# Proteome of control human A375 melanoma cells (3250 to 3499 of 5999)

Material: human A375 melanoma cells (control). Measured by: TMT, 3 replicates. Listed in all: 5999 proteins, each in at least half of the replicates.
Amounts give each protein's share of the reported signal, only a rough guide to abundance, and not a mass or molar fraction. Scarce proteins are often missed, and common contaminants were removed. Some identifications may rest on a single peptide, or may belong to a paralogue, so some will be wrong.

| Rank | Gene | Description | Abundance (ppm) |
| --- | --- | --- | --- |
| 3250 | PPIL2 | RING-type E3 ubiquitin transferase | 60 |
| 3251 | SMPD4 | Sphingomyelin phosphodiesterase 4 | 60 |
| 3252 | GUK1 | guanylate kinase | 60 |
| 3253 | COX7A2 | Cytochrome c oxidase subunit 7A2, mitochondrial | 60 |
| 3254 | FTH1 | Ferritin | 59 |
| 3255 | TOMM6 | Mitochondrial import receptor subunit TOM6 homolog | 59 |
| 3256 | CALU | Calumenin | 59 |
| 3257 | STX5 | Syntaxin-5 | 59 |
| 3258 | SRA1 | Steroid receptor RNA activator 1, isoform CRA_a | 59 |
| 3259 | TMBIM1 | Protein lifeguard 3 | 59 |
| 3260 | NCBP2 | Nuclear cap-binding protein subunit 2 | 59 |
| 3261 | PSMB8 | Proteasome subunit beta | 59 |
| 3262 | BAG5 | BCL2-associated athanogene 5 | 59 |
| 3263 | AKT3 | non-specific serine/threonine protein kinase | 59 |
| 3264 | TOM1L2 | TOM1-like protein 2 | 59 |
| 3265 | NME7 | Nucleoside diphosphate kinase homolog 7 | 59 |
| 3266 | THUMPD3 | THUMP domain containing 3, isoform CRA_a | 59 |
| 3267 | RPUSD3 | Mitochondrial mRNA pseudouridine synthase RPUSD3 | 59 |
| 3268 | HTT | Huntingtin | 59 |
| 3269 | B4DLJ5 | cDNA FLJ55716, highly similar to Desmocollin-2 | 59 |
| 3270 | GUF1 | Translation factor GUF1, mitochondrial | 59 |
| 3271 | TOR1A | Torsin-1A | 59 |
| 3272 | TRAM1 | Translocating chain-associated membrane protein | 59 |
| 3273 | CHMP3 | Charged multivesicular body protein 3 | 59 |
| 3274 | FLJ11193 | UPF0489 protein C5orf22 homolog | 59 |
| 3275 | NECTIN2 | Nectin-2 | 58 |
| 3276 | CDKAL1 | Threonylcarbamoyladenosine tRNA methylthiotransferase | 58 |
| 3277 | RNF25 | E3 ubiquitin-protein ligase RNF25 | 58 |
| 3278 | NXT1 | NTF2-related export protein 1 | 58 |
| 3279 | ZCCHC9 | Zinc finger, CCHC domain containing 9, isoform CRA_a | 58 |
| 3280 | ERAL1 | GTPase Era, mitochondrial | 58 |
| 3281 | TYSND1 | Peroxisomal leader peptide-processing protease | 58 |
| 3282 | EIF3G | Eukaryotic translation initiation factor 3 subunit G | 58 |
| 3283 | SMARCAD1 | SWI/SNF-related matrix-associated actin-dependent regulator of chromatin subfamily A containing DEAD/H box 1 | 58 |
| 3284 | DKFZp686C21148 | Cohesin subunit SA | 58 |
| 3285 | HPDL | 4-hydroxyphenylpyruvate dioxygenase-like protein | 58 |
| 3286 | RAD23B | UV excision repair protein RAD23 homolog B | 58 |
| 3287 | INTS11 | Integrator complex subunit 11 | 58 |
| 3288 | NDUFA13 | NADH dehydrogenase [ubiquinone] 1 alpha subcomplex subunit 13 | 58 |
| 3289 | EXOSC1 | Exosome complex component CSL4 | 58 |
| 3290 | NPTN | Neuroplastin | 58 |
| 3291 | VKORC1L1 | Vitamin K epoxide reductase complex subunit 1-like protein 1 | 58 |
| 3292 | B7Z3A4 | cDNA FLJ56906, highly similar to RNA-binding protein 16 | 58 |
| 3293 | FTSJ1 | Putative tRNA (cytidine(32)/guanosine(34)-2-O)-methyltransferase | 58 |
| 3294 | INPP5F | Phosphatidylinositide phosphatase SAC2 | 58 |
| 3295 | ASPM | Abnormal spindle-like microcephaly-associated protein | 58 |
| 3296 | Q6B514 | Septin | 58 |
| 3297 | CASP3 | Caspase-3 | 58 |
| 3298 | ELOVL1 | Elongation of very long chain fatty acids protein | 58 |
| 3299 | MRPL23 | Mitochondrial ribosomal protein L23, isoform CRA_a | 58 |
| 3300 | RPAP1 | RNA polymerase II-associated protein 1 | 58 |
| 3301 | A0A140VJI7 | Testicular tissue protein Li 61 | 58 |
| 3302 | NDUFB9 | NADH dehydrogenase [ubiquinone] 1 beta subcomplex subunit 9 | 58 |
| 3303 | PRKACA | cAMP-dependent protein kinase catalytic subunit alpha | 57 |
| 3304 | SURF2 | Surfeit locus protein 2 | 57 |
| 3305 | SELENOF | Selenoprotein F | 57 |
| 3306 | USP4 | Ubiquitin carboxyl-terminal hydrolase | 57 |
| 3307 | ELP2 | Elongator complex protein 2 | 57 |
| 3308 | TIMMDC1 | Complex I assembly factor TIMMDC1, mitochondrial | 57 |
| 3309 | PLGRKT | Plasminogen receptor (KT) | 57 |
| 3310 | ZMYM4 | Zinc finger MYM-type protein 4 | 57 |
| 3311 | ARMC8 | Armadillo repeat-containing protein 8 | 57 |
| 3312 | MRPL9 | Large ribosomal subunit protein bL9m | 57 |
| 3313 | ADD2 | ADD2 protein | 57 |
| 3314 | UBXN4 | UBX domain-containing protein 4 | 57 |
| 3315 | MEN1 | Menin | 57 |
| 3316 | MAPRE3 | Microtubule-associated protein RP/EB family member 3 | 57 |
| 3317 | CRLF3 | Cytokine receptor-like factor 3 | 57 |
| 3318 | JAGN1 | Protein jagunal homolog 1 | 57 |
| 3319 | ARMCX3 | Armadillo repeat containing, X-linked 3, isoform CRA_a | 57 |
| 3320 | RABL3 | Rab-like protein 3 | 57 |
| 3321 | B4DP10 | Secretory carrier-associated membrane protein | 57 |
| 3322 | CCDC43 | Coiled-coil domain-containing protein 43 | 57 |
| 3323 | FLAD1 | FAD synthase | 57 |
| 3324 | DDX60 | Probable ATP-dependent RNA helicase DDX60 | 57 |
| 3325 | DNAJB12 | DnaJ homolog subfamily B member 12 | 57 |
| 3326 | B4DQE1 | Annexin | 57 |
| 3327 | BLOC1S1 | Biogenesis of lysosome-related organelles complex 1 subunit 1 | 57 |
| 3328 | MOB1B | MOB kinase activator 1B | 57 |
| 3329 | FAM136A | Protein FAM136A | 57 |
| 3330 | MED8 | Mediator of RNA polymerase II transcription subunit 8 | 57 |
| 3331 | DERL1 | Derlin | 57 |
| 3332 | MT2A | Metallothionein-2 | 57 |
| 3333 | DGAT1 | Diacylglycerol O-acyltransferase 1 | 57 |
| 3334 | NCBP3 | Nuclear cap-binding protein subunit 3 | 57 |
| 3335 | CHMP7 | Charged multivesicular body protein 7 | 57 |
| 3336 | C9orf78 | Splicing factor C9orf78 | 57 |
| 3337 | MICU2 | Calcium uptake protein 2, mitochondrial | 57 |
| 3338 | AP3S1 | AP-3 complex subunit sigma-1 | 57 |
| 3339 | NUBP2 | Cytosolic Fe-S cluster assembly factor NUBP2 | 57 |
| 3340 | CEP43 | Centrosomal protein 43 | 57 |
| 3341 | CHCHD2P9 | Putative coiled-coil-helix-coiled-coil-helix domain-containing protein CHCHD2P9, mitochondrial | 57 |
| 3342 | NCKIPSD | NCK-interacting protein with SH3 domain | 57 |
| 3343 | VAMP3 | Vesicle-associated membrane protein 3 | 57 |
| 3344 | CCNK | Cyclin-K | 57 |
| 3345 | WDR54 | WD repeat-containing protein 54 | 57 |
| 3346 | SPRY4 | Protein sprouty homolog 4 | 57 |
| 3347 | DPP7 | Dipeptidyl peptidase 2 | 56 |
| 3348 | RPP25 | Ribonuclease P protein subunit p25 | 56 |
| 3349 | AAAS | Aladin | 56 |
| 3350 | B4DPK7 | non-specific serine/threonine protein kinase | 56 |
| 3351 | OXSM | 3-oxoacyl-[acyl-carrier-protein] synthase, mitochondrial | 56 |
| 3352 | DHTKD1 | 2-oxoadipate dehydrogenase complex component E1 | 56 |
| 3353 | DNAPTP6 | DNA polymerase-transactivated protein 6, isoform CRA_a | 56 |
| 3354 | FAHD2A | Oxaloacetate tautomerase FAHD2A, mitochondrial | 56 |
| 3355 | B3KM58 | glutaminase | 56 |
| 3356 | KIAA0992 | Uncharacterized protein KIAA0992 | 56 |
| 3357 | Q9NWD6 | cDNA FLJ10101 fis, clone HEMBA1002475, weakly similar to SKIN SECRETORY PROTEIN XP2 | 56 |
| 3358 | HEL-215 | Prohibitin | 56 |
| 3359 | A0A142CHG9 | GO2-q chimeric G-protein | 56 |
| 3360 | YIF1A | Protein YIF1 | 56 |
| 3361 | STX8 | Syntaxin-8 | 56 |
| 3362 | B4DG30 | cDNA FLJ58802, highly similar to Muskelin | 56 |
| 3363 | CPPED1 | Serine/threonine-protein phosphatase CPPED1 | 56 |
| 3364 | TIMM21 | Mitochondrial import inner membrane translocase subunit Tim21 | 55 |
| 3365 | PAXX | Protein PAXX | 55 |
| 3366 | HSPB11 | Chromosome 1 open reading frame 41, isoform CRA_b | 55 |
| 3367 | ACTR10 | Actin-related protein 10 | 55 |
| 3368 | B2R6L0 | Tubulin beta chain | 55 |
| 3369 | SMG8 | Nonsense-mediated mRNA decay factor SMG8 | 55 |
| 3370 | YIPF3 | Protein YIPF3 | 55 |
| 3371 | ARHGAP17 | ARHGAP17 | 55 |
| 3372 | NOMO1 | Nodal modulator 1 | 55 |
| 3373 | NHSL1 | NHS-like protein 1 | 55 |
| 3374 | SLC25A17 | Peroxisomal membrane protein PMP34 | 55 |
| 3375 | SQLE | Squalene monooxygenase | 55 |
| 3376 | SLC27A1 | Long-chain fatty acid transport protein 1 | 55 |
| 3377 | Q32WJ3 | SPANX-C | 55 |
| 3378 | TAPT1 | Transmembrane anterior posterior transformation protein 1 homolog | 55 |
| 3379 | MTAP | S-methyl-5-thioadenosine phosphorylase | 55 |
| 3380 | AGFG1 | ArfGAP with FG repeats 1 isoform 2 | 55 |
| 3381 | NDUFB1 | NADH dehydrogenase [ubiquinone] 1 beta subcomplex subunit 1 | 55 |
| 3382 | ABCB7 | ATP-binding cassette sub-family B member 7 isoform 1 | 55 |
| 3383 | SMAP2 | Stromal membrane-associated protein 2 | 55 |
| 3384 | CDC34 | Cell division cycle 34, isoform CRA_a | 55 |
| 3385 | VPS53 | Vacuolar protein sorting-associated protein 53 homolog | 55 |
| 3386 | B4DGW2 | cDNA FLJ51627, highly similar to Rho guanine nucleotide exchange factor 12 | 55 |
| 3387 | COMMD8 | COMM domain-containing protein 8 | 55 |
| 3388 | TIMM8A | Mitochondrial import inner membrane translocase subunit Tim8 A | 55 |
| 3389 | TONSL | Tonsoku-like protein | 54 |
| 3390 | B4DJI2 | cDNA FLJ53342, highly similar to Granulins | 54 |
| 3391 | STIM2 | Stromal interaction molecule 2 | 54 |
| 3392 | KIAA0319L | Dyslexia-associated protein KIAA0319-like protein | 54 |
| 3393 | SDF2 | SDF2 protein | 54 |
| 3394 | FSAF1 | 40S small subunit processome assembly factor 1 | 54 |
| 3395 | TIMELESS | Protein timeless homolog | 54 |
| 3396 | PITPNC1 | Cytoplasmic phosphatidylinositol transfer protein 1 | 54 |
| 3397 | VPS39 | Vam6/Vps39-like protein | 54 |
| 3398 | MX1 | Interferon-induced GTP-binding protein Mx1 | 54 |
| 3399 | ATP6V0A2 | V-type proton ATPase 116 kDa subunit a 2 | 54 |
| 3400 | STK38L | Serine/threonine-protein kinase 38-like | 54 |
| 3401 | FOXK1 | Forkhead box protein K1 | 54 |
| 3402 | USP3 | Ubiquitin carboxyl-terminal hydrolase 3 | 54 |
| 3403 | WWP2 | E3 ubiquitin-protein ligase | 54 |
| 3404 | MGME1 | Mitochondrial genome maintenance exonuclease 1 | 54 |
| 3405 | PDCD2L | Programmed cell death protein 2-like | 54 |
| 3406 | DCTPP1 | dCTP pyrophosphatase 1 | 54 |
| 3407 | ZMYM2 | Zinc finger MYM-type protein 2 | 54 |
| 3408 | PLCH1 | Phosphoinositide phospholipase C | 54 |
| 3409 | GCSH | Glycine cleavage system H protein, mitochondrial | 54 |
| 3410 | MICOS13 | MICOS complex subunit MIC13 | 54 |
| 3411 | LPGAT1 | Acyl-CoA:lysophosphatidylglycerol acyltransferase 1 | 54 |
| 3412 | IMP4 | U3 small nucleolar ribonucleoprotein protein IMP4 | 54 |
| 3413 | RILPL1 | RILP-like protein 1 | 54 |
| 3414 | hCG_2027080 | Conserved oligomeric Golgi complex subunit 8 | 54 |
| 3415 | hCG_23373 | ADP-ribosylation factor-like protein 2 | 53 |
| 3416 | PTGR1 | Prostaglandin reductase 1 | 53 |
| 3417 | DOHH | Deoxyhypusine hydroxylase | 53 |
| 3418 | C1orf52 | UPF0690 protein C1orf52 | 53 |
| 3419 | A0A140VK08 | Calretinin | 53 |
| 3420 | MRPL16 | Large ribosomal subunit protein uL16m | 53 |
| 3421 | MRPL49 | Large ribosomal subunit protein mL49 | 53 |
| 3422 | A0A384NL00 | Glucose-6-phosphate 1-dehydrogenase | 53 |
| 3423 | MGAT1 | Alpha-1,3-mannosyl-glycoprotein 2-beta-N-acetylglucosaminyltransferase | 53 |
| 3424 | PCBP4 | Poly(RC) binding protein 4, isoform CRA_c | 53 |
| 3425 | HMOX1 | Heme oxygenase 1 | 53 |
| 3426 | SMCO2 | Single-pass membrane and coiled-coil domain-containing protein 2 | 53 |
| 3427 | LAMP2 | Lysosome-associated membrane glycoprotein 2 | 53 |
| 3428 | LPCAT3 | Lysophospholipid acyltransferase 5 | 53 |
| 3429 | PPOX | Protoporphyrinogen oxidase | 53 |
| 3430 | CHMP6 | Charged multivesicular body protein 6 | 53 |
| 3431 | CWC15 | Spliceosome-associated protein CWC15 homolog | 53 |
| 3432 | KIF1B | Kinesin family member 1Bbeta isoform II | 53 |
| 3433 | CLIP2 | CAP-Gly domain-containing linker protein 2 | 53 |
| 3434 | GTPBP1 | GTP-binding protein 1 | 53 |
| 3435 | MSANTD2 | Myb/SANT-like DNA-binding domain-containing protein 2 | 53 |
| 3436 | ANO1 | Anoctamin-1 | 53 |
| 3437 | POLR2D | DNA-directed RNA polymerase II subunit RPB4 | 53 |
| 3438 | B3KNP0 | cDNA FLJ30074 fis, clone BGGI11000123, highly similar to Homo sapiens formin binding protein 4 (FNBP4), mRNA | 53 |
| 3439 | B7Z507 | Matrix metalloproteinase-9 | 53 |
| 3440 | ANGPTL4 | Angiopoietin-related protein 4 | 53 |
| 3441 | ACTBL2 | Beta-actin-like protein 2 | 53 |
| 3442 | VMA21 | Vacuolar ATPase assembly integral membrane protein VMA21 | 52 |
| 3443 | TPM1 | Tropomyosin 1 (Alpha) isoform 4 | 52 |
| 3444 | KGD4 | Alpha-ketoglutarate dehydrogenase component 4 | 52 |
| 3445 | POLE4 | DNA polymerase epsilon subunit 4 | 52 |
| 3446 | CHCHD5 | Coiled-coil-helix-coiled-coil-helix domain-containing protein 5 | 52 |
| 3447 | IGSF8 | Immunoglobulin superfamily member 8 | 52 |
| 3448 | RAI14 | Ankycorbin | 52 |
| 3449 | WIPF2 | WAS/WASL-interacting protein family member 2 | 52 |
| 3450 | TRIO | Triple functional domain protein | 52 |
| 3451 | CTTNBP2NL | CTTNBP2 N-terminal-like protein | 52 |
| 3452 | CTPS2 | CTP synthase 2 | 52 |
| 3453 | CC2D1B | Coiled-coil and C2 domain-containing protein 1B | 52 |
| 3454 | NOB1 | RNA-binding protein NOB1 | 52 |
| 3455 | ZCCHC4 | rRNA N(6)-adenosine-methyltransferase ZCCHC4 | 52 |
| 3456 | POLR3D | DNA-directed RNA polymerase III subunit RPC4 | 52 |
| 3457 | TAF6L | TAF6-like RNA polymerase II, p300/CBP-associated factor (PCAF)-associated factor, 65kDa, isoform CRA_a | 52 |
| 3458 | ZFYVE1 | Zinc finger FYVE domain-containing protein 1 | 52 |
| 3459 | NADK2 | NAD kinase 2, mitochondrial | 52 |
| 3460 | ATP5IF1 | ATPase inhibitor, mitochondrial | 52 |
| 3461 | NFRKB | Nuclear factor related to kappaB binding protein, isoform CRA_c | 52 |
| 3462 | ACP2 | Lysosomal acid phosphatase | 52 |
| 3463 | PPP4R3B | Serine/threonine-protein phosphatase 4 regulatory subunit 3B | 52 |
| 3464 | HECTD1 | E3 ubiquitin-protein ligase | 52 |
| 3465 | CSTF1 | Cleavage stimulation factor subunit 1 | 52 |
| 3466 | IFIT5 | Interferon-induced protein with tetratricopeptide repeats 5 | 52 |
| 3467 | LAMTOR4 | Ragulator complex protein LAMTOR4 | 52 |
| 3468 | COX7C | Cytochrome c oxidase subunit 7C, mitochondrial | 52 |
| 3469 | PTPRJ | Receptor-type tyrosine-protein phosphatase eta | 52 |
| 3470 | PUM3 | Pumilio homolog 3 | 52 |
| 3471 | DNAJB4 | DnaJ homolog subfamily B member 4 | 52 |
| 3472 | ARGLU1 | Arginine and glutamate-rich protein 1 | 52 |
| 3473 | TSPAN4 | Tetraspanin-4 | 52 |
| 3474 | ITPR2 | Inositol 1,4,5-trisphosphate-gated calcium channel ITPR2 | 52 |
| 3475 | ADCK4 | AarF domain containing kinase 4, isoform CRA_b | 52 |
| 3476 | XRCC1 | X-ray repair complementing defective repair in Chinese hamster cells 1, isoform CRA_b | 52 |
| 3477 | UBE2L6 | Ubiquitin/ISG15-conjugating enzyme E2 L6 | 52 |
| 3478 | DEUP1 | Deuterosome assembly protein 1 | 52 |
| 3479 | DKFZp686B20267 | Methylcrotonoyl-CoA carboxylase subunit alpha, mitochondrial | 51 |
| 3480 | ND5 | NADH-ubiquinone oxidoreductase chain 5 | 51 |
| 3481 | CD47 | Leukocyte surface antigen CD47 | 51 |
| 3482 | RUFY2 | RUN and FYVE domain-containing protein 2 | 51 |
| 3483 | HSPE1-MOB4 | 10 kDa heat shock protein, mitochondrial | 51 |
| 3484 | PML | Protein PML | 51 |
| 3485 | ARK2N | Protein ARK2N | 51 |
| 3486 | CGGBP1 | CGG triplet repeat-binding protein 1 | 51 |
| 3487 | WDR6 | WD repeat-containing protein 6 | 51 |
| 3488 | SPG11 | Spatacsin | 51 |
| 3489 | POLA2 | DNA polymerase alpha subunit B | 51 |
| 3490 | B2RC06 | Aurora kinase | 51 |
| 3491 | ATP6V1H | V-type proton ATPase subunit H | 51 |
| 3492 | NIF3L1 | NIF3-like protein 1 | 51 |
| 3493 | B7Z2P6 | Peroxisomal biogenesis factor 19 | 51 |
| 3494 | A8K9X0 | Protein YIPF | 51 |
| 3495 | COMMD10 | COMM domain-containing protein 10 | 51 |
| 3496 | B3KWP3 | cDNA FLJ43503 fis, clone PEBLM2006215, highly similar to Mitochondrial folate transporter/carrier | 51 |
| 3497 | CMC1 | COX assembly mitochondrial protein homolog | 51 |
| 3498 | VPS4A | Vacuolar protein sorting-associated protein 4A | 51 |
| 3499 | TARBP1 | tRNA (guanosine(18)-2'-O)-methyltransferase TARBP1 | 51 |